Danio rerio mt-atp6 (ATP synthase F(0) complex subunit a)

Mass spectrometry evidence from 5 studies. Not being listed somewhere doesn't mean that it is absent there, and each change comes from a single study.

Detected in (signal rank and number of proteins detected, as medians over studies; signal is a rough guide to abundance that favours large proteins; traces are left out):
- PAC2 cells: #560 of 6400 (1 study)
- larva: #1900 of 6000 (1 study)
- liver: #2200 of 5200 (1 study)
- embryo: #3000 of 7700 (1 study)

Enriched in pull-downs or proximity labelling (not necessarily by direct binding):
- ventricles of adult zebrafish hearts; fully decellularized vs native whole ventricles: quantified only in fully decellularized (n=3)